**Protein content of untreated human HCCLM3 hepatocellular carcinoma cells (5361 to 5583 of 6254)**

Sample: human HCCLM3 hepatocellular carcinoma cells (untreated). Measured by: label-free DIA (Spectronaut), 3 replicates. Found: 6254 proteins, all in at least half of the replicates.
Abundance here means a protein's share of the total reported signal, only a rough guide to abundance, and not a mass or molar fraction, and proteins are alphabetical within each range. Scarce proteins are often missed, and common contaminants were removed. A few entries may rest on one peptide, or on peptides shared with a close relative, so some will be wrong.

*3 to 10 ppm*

| Gene | Accession | Protein |
| --- | --- | --- |
| ABCA1 | O95477 | Phospholipid-transporting ATPase ABCA1 |
| ABCC5 | O15440 | ATP-binding cassette sub-family C member 5 |
| ABLIM1 | O14639 | Actin-binding LIM protein 1 |
| AMDHD2 | Q9Y303 | N-acetylglucosamine-6-phosphate deacetylase |
| ARHGAP10 | A1A4S6 | Rho GTPase-activating protein 10 |
| ARHGAP29 | Q52LW3 | Rho GTPase-activating protein 29 |
| ARID1B | Q8NFD5 | AT-rich interactive domain-containing protein 1B |
| ARMC9 | Q7Z3E5 | LisH domain-containing protein ARMC9 |
| ARSL | P51690 | Arylsulfatase L |
| ASB9 | Q96DX5 | Ankyrin repeat and SOCS box protein 9 |
| BAK1 | Q16611 | Bcl-2 homologous antagonist/killer |
| BECN1 | Q14457 | Beclin-1 |
| BLOC1S4 | Q9NUP1 | Biogenesis of lysosome-related organelles complex 1 subunit 4 |
| BLOC1S6 | Q9UL45 | Biogenesis of lysosome-related organelles complex 1 subunit 6 |
| BLTP3B | A0JNW5 | Bridge-like lipid transfer protein family member 3B |
| C3orf38 | Q5JPI3 | Uncharacterized protein C3orf38 |
| C9orf40 | Q8IXQ3 | Uncharacterized protein C9orf40 |
| CASP2 | P42575 | Caspase-2 |
| CASP7 | P55210 | Caspase-7 |
| CBS | P35520 | Cystathionine beta-synthase |
| CCDC178 | Q5BJE1 | Coiled-coil domain-containing protein 178 |
| CDK12 | Q9NYV4 | Cyclin-dependent kinase 12 |
| CDK17 | Q00537 | Cyclin-dependent kinase 17 |
| CDV3 | Q9UKY7 | Protein CDV3 homolog |
| CENPQ | Q7L2Z9 | Centromere protein Q |
| CHDH | Q8NE62 | Choline dehydrogenase, mitochondrial |
| CHMP7 | Q8WUX9 | Charged multivesicular body protein 7 |
| CMIP | Q8IY22 | C-Maf-inducing protein |
| COA6 | Q5JTJ3 | Cytochrome c oxidase assembly factor 6 homolog |
| CRELD1 | Q96HD1 | Protein disulfide isomerase CRELD1 |
| CRTC2 | Q53ET0 | CREB-regulated transcription coactivator 2 |
| CRYM | Q14894 | Ketimine reductase mu-crystallin |
| CSNK1G3 | Q9Y6M4 | Casein kinase I isoform gamma-3 |
| CXADR | P78310 | Coxsackievirus and adenovirus receptor |
| DALRD3 | Q5D0E6 | DALR anticodon-binding domain-containing protein 3 |
| DAPK3 | O43293 | Death-associated protein kinase 3 |
| DDB2 | Q92466 | DNA damage-binding protein 2 |
| DDX20 | Q9UHI6 | Probable ATP-dependent RNA helicase DDX20 |
| DDX28 | Q9NUL7 | Probable ATP-dependent RNA helicase DDX28 |
| DDX59 | Q5T1V6 | Probable ATP-dependent RNA helicase DDX59 |
| DHRSX | Q8N5I4 | Polyprenol dehydrogenase |
| DIPK2A | Q8NDZ4 | Divergent protein kinase domain 2A |
| DNTTIP2 | Q5QJE6 | Deoxynucleotidyltransferase terminal-interacting protein 2 |
| DPYD | Q12882 | Dihydropyrimidine dehydrogenase [NADP(+)] |
| DSCC1 | Q9BVC3 | Sister chromatid cohesion protein DCC1 |
| DTX2 | Q86UW9 | Probable E3 ubiquitin-protein ligase DTX2 |
| DVL2 | O14641 | Segment polarity protein dishevelled homolog DVL-2 |
| EIF2AK4 | Q9P2K8 | eIF-2-alpha kinase GCN2 |
| ELOA | Q14241 | Elongin-A |
| ENDOD1 | O94919 | Endonuclease domain-containing 1 protein |
| ESRRA | P11474 | Steroid hormone receptor ERR1 |
| ETV6 | P41212 | Transcription factor ETV6 |
| EXD2 | Q9NVH0 | Exonuclease 3'-5' domain-containing protein 2 |
| FAAP100 | Q0VG06 | Fanconi anemia core complex-associated protein 100 |
| FAM111A | Q96PZ2 | Serine protease FAM111A |
| FDX2 | Q6P4F2 | Ferredoxin-2, mitochondrial |
| FHIP2A | Q5W0V3 | FHF complex subunit HOOK interacting protein 2A |
| FNDC3A | Q9Y2H6 | Fibronectin type-III domain-containing protein 3A |
| FRK | P42685 | Tyrosine-protein kinase FRK |
| GALT | P07902 | Galactose-1-phosphate uridylyltransferase |
| GATA6 | Q92908 | Transcription factor GATA-6 |
| GCC1 | Q96CN9 | GRIP and coiled-coil domain-containing protein 1 |
| GFOD1 | Q9NXC2 | Glucose-fructose oxidoreductase domain-containing protein 1 |
| GIPC2 | Q8TF65 | PDZ domain-containing protein GIPC2 |
| GLUL | P15104 | Glutamine synthetase |
| GMEB1 | Q9Y692 | Glucocorticoid modulatory element-binding protein 1 |
| GTF2A1 | P52655 | Transcription initiation factor IIA subunit 1 |
| GUSB | P08236 | Beta-glucuronidase |
| HAUS3 | Q68CZ6 | HAUS augmin-like complex subunit 3 |
| HEATR6 | Q6AI08 | HEAT repeat-containing protein 6 |
| HOMER3 | Q9NSC5 | Homer protein homolog 3 |
| HOOK1 | Q9UJC3 | Protein Hook homolog 1 |
| HUS1 | O60921 | Checkpoint protein HUS1 |
| HYI | Q5T013 | Putative hydroxypyruvate isomerase |
| IDS | P22304 | Iduronate 2-sulfatase |
| IFRD1 | O00458 | Interferon-related developmental regulator 1 |
| IFT25 | Q9Y547 | Intraflagellar transport protein 25 homolog |
| IGF1R | P08069 | Insulin-like growth factor 1 receptor |
| INTS15 | Q96N11 | Integrator complex subunit 15 |
| IQSEC1 | Q6DN90 | IQ motif and SEC7 domain-containing protein 1 |
| KATNA1 | O75449 | Katanin p60 ATPase-containing subunit A1 |
| KATNB1 | Q9BVA0 | Katanin p80 WD40 repeat-containing subunit B1 |
| KCTD21 | Q4G0X4 | BTB/POZ domain-containing protein KCTD21 |
| KCTD5 | Q9NXV2 | BTB/POZ domain-containing protein KCTD5 |
| KDM1B | Q8NB78 | Lysine-specific histone demethylase 2 |
| KDM5A | P29375 | Lysine-specific demethylase 5A |
| KDM6A | O15550 | Lysine-specific demethylase 6A |
| KIF16B | Q96L93 | Kinesin-like protein KIF16B |
| KIF20A | O95235 | Kinesin-like protein KIF20A |
| KIFAP3 | Q92845 | Kinesin-associated protein 3 |
| KIN | O60870 | DNA/RNA-binding protein KIN17 |
| KLF16 | Q9BXK1 | Krueppel-like factor 16 |
| LIG4 | P49917 | DNA ligase 4 |
| LMO7 | Q8WWI1 | LIM domain only protein 7 |
| LRCH4 | O75427 | Leucine-rich repeat and calponin homology domain-containing protein 4 |
| LRP6 | O75581 | Low-density lipoprotein receptor-related protein 6 |
| LRRC1 | Q9BTT6 | Leucine-rich repeat-containing protein 1 |
| LSM14B | Q9BX40 | Protein LSM14 homolog B |
| LTV1 | Q96GA3 | Protein LTV1 homolog |
| MAF1 | Q9H063 | Repressor of RNA polymerase III transcription MAF1 homolog |
| MAP3K2 | Q9Y2U5 | Mitogen-activated protein kinase kinase kinase 2 |
| MAPK8 | P45983 | Mitogen-activated protein kinase 8 |
| MBP | P02686 | Myelin basic protein |
| MED19 | A0JLT2 | Mediator of RNA polymerase II transcription subunit 19 |
| METTL15 | A6NJ78 | 12S rRNA N(4)-cytidine methyltransferase METTL15 |
| MFN2 | O95140 | Mitofusin-2 |
| MICALL1 | Q8N3F8 | MICAL-like protein 1 |
| MKLN1 | Q9UL63 | Muskelin |
| MLF2 | Q15773 | Myeloid leukemia factor 2 |
| MNAT1 | P51948 | CDK-activating kinase assembly factor MAT1 |
| MSRA | Q9UJ68 | Mitochondrial peptide methionine sulfoxide reductase |
| MTM1 | Q13496 | Myotubularin |
| MUL1 | Q969V5 | Mitochondrial ubiquitin ligase activator of NFKB 1 |
| NAA16 | Q6N069 | N-alpha-acetyltransferase 16, NatA auxiliary subunit |
| NAA60 | Q9H7X0 | N-alpha-acetyltransferase 60 |
| NADK | O95544 | NAD kinase |
| NCAPG2 | Q86XI2 | Condensin-2 complex subunit G2 |
| NF2 | P35240 | Merlin |
| NME7 | Q9Y5B8 | Nucleoside diphosphate kinase homolog 7 |
| P4HTM | Q9NXG6 | Transmembrane prolyl 4-hydroxylase |
| PALM2AKAP2 | Q9Y2D5 | PALM2-AKAP2 fusion protein |
| PCCA | P05165 | Propionyl-CoA carboxylase alpha chain, mitochondrial |
| PCMTD1 | Q96MG8 | Protein-L-isoaspartate O-methyltransferase domain-containing protein 1 |
| PDK2 | Q15119 | [Pyruvate dehydrogenase (acetyl-transferring)] kinase isozyme 2, mitochondrial |
| PECAM1 | P16284 | Platelet endothelial cell adhesion molecule |
| PECR | Q9BY49 | Peroxisomal trans-2-enoyl-CoA reductase |
| PEG10 | Q86TG7 | Retrotransposon-derived protein PEG10 |
| PHF1 | O43189 | PHD finger protein 1 |
| PHF23 | Q9BUL5 | PHD finger protein 23 |
| PHKA2 | P46019 | Phosphorylase b kinase regulatory subunit alpha, liver isoform |
| PIAS1 | O75925 | E3 SUMO-protein ligase PIAS1 |
| POGK | Q9P215 | Pogo transposable element with KRAB domain |
| POLE | Q07864 | DNA polymerase epsilon catalytic subunit A |
| POLE2 | P56282 | DNA polymerase epsilon subunit 2 |
| POLG2 | Q9UHN1 | DNA polymerase subunit gamma-2 |
| POLR3B | Q9NW08 | DNA-directed RNA polymerase III subunit RPC2 |
| PPHLN1 | Q8NEY8 | Periphilin-1 |
| PTEN | P60484 | Phosphatidylinositol 3,4,5-trisphosphate 3-phosphatase and dual-specificity protein phosphatase PTEN |
| PUS7L | Q9H0K6 | Pseudouridylate synthase PUS7L |
| PXDC1 | Q5TGL8 | PX domain-containing protein 1 |
| RABGAP1 | Q9Y3P9 | Rab GTPase-activating protein 1 |
| RAD18 | Q9NS91 | E3 ubiquitin-protein ligase RAD18 |
| RANBP6 | O60518 | Ran-binding protein 6 |
| RASA1 | P20936 | Ras GTPase-activating protein 1 |
| RBM19 | Q9Y4C8 | Probable RNA-binding protein 19 |
| RBSN | Q9H1K0 | Rabenosyn-5 |
| REL | Q04864 | Proto-oncogene c-Rel |
| RFFL | Q8WZ73 | E3 ubiquitin-protein ligase rififylin |
| RFX1 | P22670 | MHC class II regulatory factor RFX1 |
| RIOK1 | Q9BRS2 | Serine/threonine-protein kinase RIO1 |
| SACS | Q9NZJ4 | Sacsin |
| SCAP | Q12770 | Sterol regulatory element-binding protein cleavage-activating protein |
| SDHAF3 | Q9NRP4 | Succinate dehydrogenase assembly factor 3, mitochondrial |
| SECISBP2L | Q93073 | Selenocysteine insertion sequence-binding protein 2-like |
| SERPINA3 | P01011 | Alpha-1-antichymotrypsin |
| SFXN2 | Q96NB2 | Sideroflexin-2 |
| SGF29 | Q96ES7 | SAGA-associated factor 29 |
| SIDT2 | Q8NBJ9 | SID1 transmembrane family member 2 |
| SIK3 | Q9Y2K2 | Serine/threonine-protein kinase SIK3 |
| SLC23A2 | Q9UGH3 | Solute carrier family 23 member 2 |
| SLC27A1 | Q6PCB7 | Long-chain fatty acid transport protein 1 |
| SLC5A3 | P53794 | Sodium/myo-inositol cotransporter |
| SMAP2 | Q8WU79 | Stromal membrane-associated protein 2 |
| SMIM1 | B2RUZ4 | Small integral membrane protein 1 |
| SMIM7 | Q9BQ49 | Small integral membrane protein 7 |
| SMPD1 | P17405 | Sphingomyelin phosphodiesterase |
| SNX11 | Q9Y5W9 | Sorting nexin-11 |
| SNX7 | Q9UNH6 | Sorting nexin-7 |
| SOWAHC | Q53LP3 | Ankyrin repeat domain-containing protein SOWAHC |
| SPAG1 | Q07617 | Sperm-associated antigen 1 |
| SPAST | Q9UBP0 | Spastin |
| SPECC1 | Q5M775 | Cytospin-B |
| SPTBN2 | O15020 | Spectrin beta chain, non-erythrocytic 2 |
| SRCAP | Q6ZRS2 | Helicase SRCAP |
| SRFBP1 | Q8NEF9 | Serum response factor-binding protein 1 |
| SRR | Q9GZT4 | Serine racemase |
| STAT2 | P52630 | Signal transducer and activator of transcription 2 |
| STX18 | Q9P2W9 | Syntaxin-18 |
| SUPT3H | O75486 | Transcription initiation protein SPT3 homolog |
| SYNE2 | Q8WXH0 | Nesprin-2 |
| TAF5L | O75529 | TAF5-like RNA polymerase II p300/CBP-associated factor-associated factor 65 kDa subunit 5L |
| TAF6L | Q9Y6J9 | TAF6-like RNA polymerase II p300/CBP-associated factor-associated factor 65 kDa subunit 6L |
| TAPBPL | Q9BX59 | Tapasin-related protein |
| TARBP2 | Q15633 | RISC-loading complex subunit TARBP2 |
| TASOR2 | Q5VWN6 | Protein TASOR 2 |
| TBC1D4 | O60343 | TBC1 domain family member 4 |
| TBC1D8 | O95759 | TBC1 domain family member 8 |
| TCEAL4 | Q96EI5 | Transcription elongation factor A protein-like 4 |
| TIMM17A | Q99595 | Mitochondrial import inner membrane translocase subunit Tim17-A |
| TIMM29 | Q9BSF4 | Mitochondrial import inner membrane translocase subunit Tim29 |
| TLK1 | Q9UKI8 | Serine/threonine-protein kinase tousled-like 1 |
| TMEM167B | Q9NRX6 | Protein kish-B |
| TOM1L2 | Q6ZVM7 | TOM1-like protein 2 |
| TRAPPC14 | Q8WVR3 | Trafficking protein particle complex subunit 14 |
| TRAPPC2/TRAPPC2B | P0DI81 | Trafficking protein particle complex subunit 2 |
| TRAPPC9 | Q96Q05 | Trafficking protein particle complex subunit 9 |
| TRIO | O75962 | Triple functional domain protein |
| TSEN2 | Q8NCE0 | tRNA-splicing endonuclease subunit Sen2 |
| TTC17 | Q96AE7 | Tetratricopeptide repeat protein 17 |
| TYMP | P19971 | Thymidine phosphorylase |
| UBE4B | O95155 | Ubiquitin conjugation factor E4 B |
| UBL7 | Q96S82 | Ubiquitin-like protein 7 |
| UBTD1 | Q9HAC8 | Ubiquitin domain-containing protein 1 |
| UNC13D | Q70J99 | Protein unc-13 homolog D |
| UNK | Q9C0B0 | RING finger protein unkempt homolog |
| USP32 | Q8NFA0 | Ubiquitin carboxyl-terminal hydrolase 32 |
| VEZF1 | Q14119 | Vascular endothelial zinc finger 1 |
| VPS8 | Q8N3P4 | Vacuolar protein sorting-associated protein 8 homolog |
| VSIG10L | Q86VR7 | V-set and immunoglobulin domain-containing protein 10-like |
| VTI1A | Q96AJ9 | Vesicle transport through interaction with t-SNAREs homolog 1A |
| VWA8 | A3KMH1 | von Willebrand factor A domain-containing protein 8 |
| WDR81 | Q562E7 | WD repeat-containing protein 81 |
| WDR91 | A4D1P6 | WD repeat-containing protein 91 |
| XPC | Q01831 | DNA repair protein complementing XP-C cells |
| YTHDF1 | Q9BYJ9 | YTH domain-containing family protein 1 |
| ZBTB33 | Q86T24 | Transcriptional regulator Kaiso |
| ZBTB8OS | Q8IWT0 | Protein archease |
| ZFYVE16 | Q7Z3T8 | Zinc finger FYVE domain-containing protein 16 |
| ZNF330 | Q9Y3S2 | Zinc finger protein 330 |
| ZNF592 | Q92610 | Zinc finger protein 592 |
| ZNF687 | Q8N1G0 | Zinc finger protein 687 |
| ZNF787 | Q6DD87 | Zinc finger protein 787 |
| ZYG11B | Q9C0D3 | Protein zyg-11 homolog B |